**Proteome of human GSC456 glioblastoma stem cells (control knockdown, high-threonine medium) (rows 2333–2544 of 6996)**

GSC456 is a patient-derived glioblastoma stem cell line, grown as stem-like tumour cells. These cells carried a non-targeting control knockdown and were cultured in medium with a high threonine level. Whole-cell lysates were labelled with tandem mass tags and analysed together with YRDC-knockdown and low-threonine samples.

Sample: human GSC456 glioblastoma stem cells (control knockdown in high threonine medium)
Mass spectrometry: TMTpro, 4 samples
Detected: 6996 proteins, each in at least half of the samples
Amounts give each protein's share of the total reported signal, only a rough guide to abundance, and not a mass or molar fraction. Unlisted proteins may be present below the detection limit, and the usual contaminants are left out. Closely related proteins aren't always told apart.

| Rank | Gene | Accession | Name | Share (%) |
| --- | --- | --- | --- | --- |
| 2333 | TCEAL4 | Q96EI5 | Transcription elongation factor A protein-like 4 | 0.012 |
| 2334 | SLC4A1AP | Q9BWU0 | Kanadaptin | 0.012 |
| 2335 | ATOX1 | O00244 | Copper transport protein ATOX1 | 0.012 |
| 2336 | USP16 | Q9Y5T5 | Ubiquitin carboxyl-terminal hydrolase 16 | 0.012 |
| 2337 | SMAD5 | Q99717 | Mothers against decapentaplegic homolog 5 | 0.012 |
| 2338 | C5orf22 | Q49AR2 | UPF0489 protein C5orf22 | 0.012 |
| 2339 | RPRD1A | Q96P16 | Regulation of nuclear pre-mRNA domain-containing protein 1A | 0.012 |
| 2340 | TIMM21 | Q9BVV7 | Mitochondrial import inner membrane translocase subunit Tim21 | 0.012 |
| 2341 | ARMCX3 | Q9UH62 | Armadillo repeat-containing X-linked protein 3 | 0.012 |
| 2342 | LMAN2 | Q12907 | Vesicular integral-membrane protein VIP36 | 0.012 |
| 2343 | NAB2 | Q15742 | NGFI-A-binding protein 2 | 0.012 |
| 2344 | NMRAL1 | Q9HBL8 | NmrA-like family domain-containing protein 1 | 0.012 |
| 2345 | DNAJC21 | Q5F1R6 | DnaJ homolog subfamily C member 21 | 0.012 |
| 2346 | TXNL1 | O43396 | Thioredoxin-like protein 1 | 0.012 |
| 2347 | ARL8B | Q9NVJ2 | ADP-ribosylation factor-like protein 8B | 0.012 |
| 2348 | POLR3D | P05423 | DNA-directed RNA polymerase III subunit RPC4 | 0.012 |
| 2349 | CRAT | P43155 | Carnitine O-acetyltransferase | 0.012 |
| 2350 | TSFM | P43897 | Elongation factor Ts, mitochondrial | 0.012 |
| 2351 | WIPI2 | Q9Y4P8 | WD repeat domain phosphoinositide-interacting protein 2 | 0.012 |
| 2352 | KIAA1191 | Q96A73 | Putative monooxygenase p33MONOX | 0.012 |
| 2353 | MORF4L2 | Q15014 | Mortality factor 4-like protein 2 | 0.012 |
| 2354 | RBBP5 | Q15291 | Retinoblastoma-binding protein 5 | 0.012 |
| 2355 | NUB1 | Q9Y5A7 | NEDD8 ultimate buster 1 | 0.012 |
| 2356 | SNRPC | P09234 | U1 small nuclear ribonucleoprotein C | 0.012 |
| 2357 | RBBP4 | Q09028 | Histone-binding protein RBBP4 | 0.012 |
| 2358 | MINPP1 | Q9UNW1 | Multiple inositol polyphosphate phosphatase 1 | 0.012 |
| 2359 | GADD45GIP1 | Q8TAE8 | Large ribosomal subunit protein mL64 | 0.012 |
| 2360 | ALCAM | Q13740 | CD166 antigen | 0.012 |
| 2361 | CWF19L1 | Q69YN2 | CWF19-like protein 1 | 0.012 |
| 2362 | EGLN1 | Q9GZT9 | Egl nine homolog 1 | 0.012 |
| 2363 | SEC22B | O75396 | Vesicle-trafficking protein SEC22b | 0.012 |
| 2364 | MGME1 | Q9BQP7 | Mitochondrial genome maintenance exonuclease 1 | 0.012 |
| 2365 | UBASH3B | Q8TF42 | Ubiquitin-associated and SH3 domain-containing protein B | 0.012 |
| 2366 | MRPL3 | P09001 | Large ribosomal subunit protein uL3m | 0.012 |
| 2367 | PSMB3 | P49720 | Proteasome subunit beta type-3 | 0.012 |
| 2368 | GTPBP10 | A4D1E9 | GTP-binding protein 10 | 0.012 |
| 2369 | ALG9 | Q9H6U8 | Alpha-1,2-mannosyltransferase ALG9 | 0.012 |
| 2370 | SSRP1 | Q08945 | FACT complex subunit SSRP1 | 0.012 |
| 2371 | POLD3 | Q15054 | DNA polymerase delta subunit 3 | 0.012 |
| 2372 | LTV1 | Q96GA3 | Protein LTV1 homolog | 0.012 |
| 2373 | H1-2 | P16403 | Histone H1.2 | 0.012 |
| 2374 | DDX55 | Q8NHQ9 | ATP-dependent RNA helicase DDX55 | 0.012 |
| 2375 | HMGA1 | P17096 | High mobility group protein HMG-I/HMG-Y | 0.012 |
| 2376 | FRA10AC1 | Q70Z53 | Protein FRA10AC1 | 0.012 |
| 2377 | SSR4 | P51571 | Translocon-associated protein subunit delta | 0.012 |
| 2378 | VPS11 | A0A087WXL6 | Vacuolar protein sorting-associated protein 11 homolog | 0.012 |
| 2379 | HSD17B7 | P56937 | 3-keto-steroid reductase/17-beta-hydroxysteroid dehydrogenase 7 | 0.012 |
| 2380 | ATP5IF1 | Q9UII2 | ATPase inhibitor, mitochondrial | 0.012 |
| 2381 | PRPF39 | Q86UA1 | Pre-mRNA-processing factor 39 | 0.012 |
| 2382 | SHMT1 | P34896 | Serine hydroxymethyltransferase, cytosolic | 0.012 |
| 2383 | SLTM | Q9NWH9 | SAFB-like transcription modulator | 0.012 |
| 2384 | ARMT1 | Q9H993 | Damage-control phosphatase ARMT1 | 0.012 |
| 2385 | PPP1R7 | Q15435 | Protein phosphatase 1 regulatory subunit 7 | 0.012 |
| 2386 | TOM1 | O60784 | Target of Myb1 membrane trafficking protein | 0.012 |
| 2387 | LUC7L | Q9NQ29 | Putative RNA-binding protein Luc7-like 1 | 0.012 |
| 2388 | DCPS | Q96C86 | m7GpppX diphosphatase | 0.012 |
| 2389 | PANK4 | Q9NVE7 | 4'-phosphopantetheine phosphatase | 0.012 |
| 2390 | DENR | O43583 | Density-regulated protein | 0.012 |
| 2391 | PC | P11498 | Pyruvate carboxylase, mitochondrial | 0.012 |
| 2392 | NF1 | P21359 | Neurofibromin | 0.012 |
| 2393 | TMEM33 | P57088 | Transmembrane protein 33 | 0.012 |
| 2394 | LYRM7 | Q5U5X0 | Complex III assembly factor LYRM7 | 0.012 |
| 2395 | UQCRB | P14927 | Cytochrome b-c1 complex subunit 7 | 0.012 |
| 2396 | LANCL2 | Q9NS86 | LanC-like protein 2 | 0.012 |
| 2397 | POLR3B | Q9NW08 | DNA-directed RNA polymerase III subunit RPC2 | 0.012 |
| 2398 | NUDT1 | P36639 | Oxidized purine nucleoside triphosphate hydrolase | 0.012 |
| 2399 | MCU | Q8NE86 | Calcium uniporter protein, mitochondrial | 0.012 |
| 2400 | BCAT2 | O15382 | Branched-chain-amino-acid aminotransferase, mitochondrial | 0.012 |
| 2401 | WASF2 | Q9Y6W5 | Actin-binding protein WASF2 | 0.012 |
| 2402 | SMG1 | Q96Q15 | Serine/threonine-protein kinase SMG1 | 0.012 |
| 2403 | HOMER1 | Q86YM7 | Homer protein homolog 1 | 0.012 |
| 2404 | CKS1B | P61024 | Cyclin-dependent kinases regulatory subunit 1 | 0.012 |
| 2405 | TRIM2 | Q9C040 | Tripartite motif-containing protein 2 | 0.012 |
| 2406 | GIGYF1 | O75420 | GRB10-interacting GYF protein 1 | 0.012 |
| 2407 | GTF2F2 | P13984 | General transcription factor IIF subunit 2 | 0.012 |
| 2408 | CRTAP | O75718 | Cartilage-associated protein | 0.012 |
| 2409 | DIDO1 | Q9BTC0 | Death-inducer obliterator 1 | 0.012 |
| 2410 | DDX28 | Q9NUL7 | Probable ATP-dependent RNA helicase DDX28 | 0.012 |
| 2411 | EPHA2 | P29317 | Ephrin type-A receptor 2 | 0.012 |
| 2412 | KIAA1217 | Q5T5P2 | Sickle tail protein homolog | 0.012 |
| 2413 | CSRP2 | Q16527 | Cysteine and glycine-rich protein 2 | 0.012 |
| 2414 | TRIM33 | Q9UPN9 | E3 ubiquitin-protein ligase TRIM33 | 0.012 |
| 2415 | ASAH1 | A0A1B0GW68 | Acid ceramidase | 0.012 |
| 2416 | ERI1 | Q8IV48 | 3'-5' exoribonuclease 1 | 0.012 |
| 2417 | RCOR1 | Q9UKL0 | REST corepressor 1 | 0.012 |
| 2418 | HSBP1 | O75506 | Heat shock factor-binding protein 1 | 0.012 |
| 2419 | NUDT9 | Q9BW91 | ADP-ribose pyrophosphatase, mitochondrial | 0.012 |
| 2420 | GYG1 | P46976 | Glycogenin-1 | 0.012 |
| 2421 | RPRD1B | Q9NQG5 | Regulation of nuclear pre-mRNA domain-containing protein 1B | 0.012 |
| 2422 | RASA4B | C9J798 | Ras GTPase-activating protein 4B | 0.012 |
| 2423 | LIPA | A0A0A0MT32 | Lysosomal acid lipase/cholesteryl ester hydrolase | 0.012 |
| 2424 | PEA15 | Q15121 | Astrocytic phosphoprotein PEA-15 | 0.012 |
| 2425 | DRG2 | P55039 | Developmentally-regulated GTP-binding protein 2 | 0.012 |
| 2426 | ZC3H11A | O75152 | Zinc finger CCCH domain-containing protein 11A | 0.012 |
| 2427 | CHAMP1 | Q96JM3 | Chromosome alignment-maintaining phosphoprotein 1 | 0.012 |
| 2428 | NAXE | Q8NCW5 | NAD(P)H-hydrate epimerase | 0.012 |
| 2429 | DTD1 | Q8TEA8 | D-aminoacyl-tRNA deacylase 1 | 0.012 |
| 2430 | TRIP12 | Q14669 | E3 ubiquitin-protein ligase TRIP12 | 0.012 |
| 2431 | PURB | Q96QR8 | Transcriptional regulator protein Pur-beta | 0.012 |
| 2432 | TMX3 | Q96JJ7 | Protein disulfide-isomerase TMX3 | 0.012 |
| 2433 | PARP14 | Q460N5 | Protein mono-ADP-ribosyltransferase PARP14 | 0.012 |
| 2434 | DFFA | O00273 | DNA fragmentation factor subunit alpha | 0.012 |
| 2435 | CA12 | O43570 | Carbonic anhydrase 12 | 0.012 |
| 2436 | GPT2 | Q8TD30 | Alanine aminotransferase 2 | 0.012 |
| 2437 | SNX27 | Q96L92 | Sorting nexin-27 | 0.012 |
| 2438 | SCLY | Q96I15 | Selenocysteine lyase | 0.012 |
| 2439 | GDAP1 | Q8TB36 | Ganglioside-induced differentiation-associated protein 1 | 0.012 |
| 2440 | HAUS1 | Q96CS2 | HAUS augmin-like complex subunit 1 | 0.012 |
| 2441 | MICALL1 | Q8N3F8 | MICAL-like protein 1 | 0.012 |
| 2442 | CAP2 | P40123 | Adenylyl cyclase-associated protein 2 | 0.012 |
| 2443 | TRAPPC3 | O43617 | Trafficking protein particle complex subunit 3 | 0.012 |
| 2444 | ISCU | Q9H1K1 | Iron-sulfur cluster assembly enzyme ISCU | 0.012 |
| 2445 | PDIA5 | Q14554 | Protein disulfide-isomerase A5 | 0.012 |
| 2446 | PI4K2A | Q9BTU6 | Phosphatidylinositol 4-kinase type 2-alpha | 0.012 |
| 2447 | EIF6 | P56537 | Eukaryotic translation initiation factor 6 | 0.012 |
| 2448 | EIF4ENIF1 | B1AKL4 | Eukaryotic translation initiation factor 4E transporter | 0.012 |
| 2449 | PSPC1 | Q8WXF1 | Paraspeckle component 1 | 0.012 |
| 2450 | HARS2 | A0A2R8Y5P7 | Probable histidine--tRNA ligase, mitochondrial | 0.012 |
| 2451 | EMC8 | O43402 | ER membrane protein complex subunit 8 | 0.012 |
| 2452 | SH3BGRL3 | Q5T123 | SH3 domain-binding glutamic acid-rich-like protein 3 | 0.012 |
| 2453 | LDLR | J3KMZ9 | Low-density lipoprotein receptor | 0.012 |
| 2454 | PSPH | P78330 | Phosphoserine phosphatase | 0.012 |
| 2455 | MTPAP | Q9NVV4 | Poly(A) RNA polymerase, mitochondrial | 0.012 |
| 2456 | MED1 | Q15648 | Mediator of RNA polymerase II transcription subunit 1 | 0.012 |
| 2457 | COQ8A | Q8NI60 | Atypical kinase COQ8A, mitochondrial | 0.011 |
| 2458 | SCAMP3 | O14828 | Secretory carrier-associated membrane protein 3 | 0.011 |
| 2459 | RIPK1 | Q13546 | Receptor-interacting serine/threonine-protein kinase 1 | 0.011 |
| 2460 | RBP1 | P09455 | Retinol-binding protein 1 | 0.011 |
| 2461 | ZNF207 | O43670 | BUB3-interacting and GLEBS motif-containing protein ZNF207 | 0.011 |
| 2462 | PALD1 | Q9ULE6 | Paladin | 0.011 |
| 2463 | TERF2IP | Q9NYB0 | Telomeric repeat-binding factor 2-interacting protein 1 | 0.011 |
| 2464 | NTMT1 | Q9BV86 | N-terminal Xaa-Pro-Lys N-methyltransferase 1 | 0.011 |
| 2465 | NUTF2 | P61970 | Nuclear transport factor 2 | 0.011 |
| 2466 | ABHD16A | O95870 | Phosphatidylserine lipase ABHD16A | 0.011 |
| 2467 | HSPA14 | Q0VDF9 | Heat shock 70 kDa protein 14 | 0.011 |
| 2468 | COG5 | Q9UP83 | Conserved oligomeric Golgi complex subunit 5 | 0.011 |
| 2469 | GALNT1 | Q10472 | Polypeptide N-acetylgalactosaminyltransferase 1 | 0.011 |
| 2470 | ATG16L1 | E7EVC7 | Autophagy-related protein 16-1 | 0.011 |
| 2471 | ALYREF | E9PB61 | THO complex subunit 4 | 0.011 |
| 2472 | LCMT1 | Q9UIC8 | Leucine carboxyl methyltransferase 1 | 0.011 |
| 2473 | DCTN4 | Q9UJW0 | Dynactin subunit 4 | 0.011 |
| 2474 | ERLIN2 | O94905 | Erlin-2 | 0.011 |
| 2475 | RPL36 | Q9Y3U8 | Large ribosomal subunit protein eL36 | 0.011 |
| 2476 | UQCRQ | O14949 | Cytochrome b-c1 complex subunit 8 | 0.011 |
| 2477 | MRTO4 | Q9UKD2 | mRNA turnover protein 4 homolog | 0.011 |
| 2478 | RELA | A0A087X0W8 | Transcription factor p65 | 0.011 |
| 2479 | ZMYM4 | Q5VZL5 | Zinc finger MYM-type protein 4 | 0.011 |
| 2480 | IWS1 | Q96ST2 | Protein IWS1 homolog | 0.011 |
| 2481 | DPYD | Q12882 | Dihydropyrimidine dehydrogenase [NADP(+)] | 0.011 |
| 2482 | DHFR | P00374 | Dihydrofolate reductase | 0.011 |
| 2483 | ZEB1 | P37275 | Zinc finger E-box-binding homeobox 1 | 0.011 |
| 2484 | TRIM36 | Q9NQ86 | E3 ubiquitin-protein ligase TRIM36 | 0.011 |
| 2485 | VGF | O15240 | Neurosecretory protein VGF | 0.011 |
| 2486 | TACC2 | E9PBC6 | Transforming acidic coiled-coil-containing protein 2 | 0.011 |
| 2487 | RPP25L | Q8N5L8 | Ribonuclease P protein subunit p25-like protein | 0.011 |
| 2488 | INTS11 | Q5TA45 | Integrator complex subunit 11 | 0.011 |
| 2489 | EXOC6 | Q8TAG9 | Exocyst complex component 6 | 0.011 |
| 2490 | NDUFB10 | O96000 | NADH dehydrogenase [ubiquinone] 1 beta subcomplex subunit 10 | 0.011 |
| 2491 | AP3M1 | Q9Y2T2 | AP-3 complex subunit mu-1 | 0.011 |
| 2492 | GPSM1 | Q86YR5 | G-protein-signaling modulator 1 | 0.011 |
| 2493 | CELF1 | Q92879 | CUGBP Elav-like family member 1 | 0.011 |
| 2494 | NCOR1 | O75376 | Nuclear receptor corepressor 1 | 0.011 |
| 2495 | PPM1A | P35813 | Protein phosphatase 1A | 0.011 |
| 2496 | YTHDC1 | Q96MU7 | YTH domain-containing protein 1 | 0.011 |
| 2497 | ZC3HC1 | Q86WB0 | Zinc finger C3HC-type protein 1 | 0.011 |
| 2498 | NAV1 | Q8NEY1 | Neuron navigator 1 | 0.011 |
| 2499 | PGRMC1 | O00264 | Membrane-associated progesterone receptor component 1 | 0.011 |
| 2500 | MRPL50 | Q8N5N7 | Large ribosomal subunit protein mL50 | 0.011 |
| 2501 | PURA | Q00577 | Transcriptional activator protein Pur-alpha | 0.011 |
| 2502 | MTX1 | Q13505 | Metaxin-1 | 0.011 |
| 2503 | GOLM2 | Q6P4E1 | Protein GOLM2 | 0.011 |
| 2504 | MRPS16 | Q9Y3D3 | Small ribosomal subunit protein bS16m | 0.011 |
| 2505 | PLCB3 | Q01970 | 1-phosphatidylinositol 4,5-bisphosphate phosphodiesterase beta-3 | 0.011 |
| 2506 | TM9SF4 | A0A0C4DFM1 | Transmembrane 9 superfamily member | 0.011 |
| 2507 | CBR3 | O75828 | Carbonyl reductase [NADPH] 3 | 0.011 |
| 2508 | RAB4A | P20338 | Ras-related protein Rab-4A | 0.011 |
| 2509 | SF3B4 | Q15427 | Splicing factor 3B subunit 4 | 0.011 |
| 2510 | BCAP29 | Q9UHQ4 | B-cell receptor-associated protein 29 | 0.011 |
| 2511 | FAM120B | F5GY05 | Constitutive coactivator of peroxisome proliferator-activated receptor gamma | 0.011 |
| 2512 | RAC1 | P63000 | Ras-related C3 botulinum toxin substrate 1 | 0.011 |
| 2513 | RBM6 | P78332 | RNA-binding protein 6 | 0.011 |
| 2514 | GSE1 | Q14687 | Genetic suppressor element 1 | 0.011 |
| 2515 | FASTKD5 | Q7L8L6 | FAST kinase domain-containing protein 5, mitochondrial | 0.011 |
| 2516 | CAMLG | P49069 | Guided entry of tail-anchored proteins factor CAMLG | 0.011 |
| 2517 | EIF2AK4 | Q9P2K8 | eIF-2-alpha kinase GCN2 | 0.011 |
| 2518 | ADD1 | E7ENY0 | Alpha-adducin | 0.011 |
| 2519 | CYB5R1 | Q9UHQ9 | NADH-cytochrome b5 reductase 1 | 0.011 |
| 2520 | SUMF2 | Q8NBJ7 | Inactive C-alpha-formylglycine-generating enzyme 2 | 0.011 |
| 2521 | QDPR | P09417 | Dihydropteridine reductase | 0.011 |
| 2522 | ANKRD28 | O15084 | Serine/threonine-protein phosphatase 6 regulatory ankyrin repeat subunit A | 0.011 |
| 2523 | PAIP1 | Q9H074 | Polyadenylate-binding protein-interacting protein 1 | 0.011 |
| 2524 | ARHGAP35 | Q9NRY4 | Rho GTPase-activating protein 35 | 0.011 |
| 2525 | BABAM1 | Q9NWV8 | BRISC and BRCA1-A complex member 1 | 0.011 |
| 2526 | PGAM5 | Q96HS1 | Serine/threonine-protein phosphatase PGAM5, mitochondrial | 0.011 |
| 2527 | NEDD4 | P46934 | E3 ubiquitin-protein ligase NEDD4 | 0.011 |
| 2528 | RAB21 | Q9UL25 | Ras-related protein Rab-21 | 0.011 |
| 2529 | CHID1 | Q9BWS9 | Chitinase domain-containing protein 1 | 0.011 |
| 2530 | MPRIP | Q6WCQ1 | Myosin phosphatase Rho-interacting protein | 0.011 |
| 2531 | UBE2D2 | P62837 | Ubiquitin-conjugating enzyme E2 D2 | 0.011 |
| 2532 | RPL38 | P63173 | Large ribosomal subunit protein eL38 | 0.011 |
| 2533 | REXO4 | Q9GZR2 | RNA exonuclease 4 | 0.011 |
| 2534 | VPS33A | Q96AX1 | Vacuolar protein sorting-associated protein 33A | 0.011 |
| 2535 | GPKOW | Q92917 | G-patch domain and KOW motifs-containing protein | 0.011 |
| 2536 | FKBP7 | Q9Y680 | Peptidyl-prolyl cis-trans isomerase FKBP7 | 0.011 |
| 2537 | ASL | P04424 | Argininosuccinate lyase | 0.011 |
| 2538 | POFUT1 | Q9H488 | GDP-fucose protein O-fucosyltransferase 1 | 0.011 |
| 2539 | QTRT2 | Q9H974 | Queuine tRNA-ribosyltransferase accessory subunit 2 | 0.011 |
| 2540 | SYNJ2BP-COX16 | A0A087WUM0 | SYNJ2BP-COX16 readthrough | 0.011 |
| 2541 | DDT | J3KQ18 | D-dopachrome decarboxylase | 0.011 |
| 2542 | DIABLO | Q9NR28 | Diablo IAP-binding mitochondrial protein | 0.011 |
| 2543 | CCDC12 | Q8WUD4 | Coiled-coil domain-containing protein 12 | 0.011 |
| 2544 | GNL2 | Q13823 | Nucleolar GTP-binding protein 2 | 0.011 |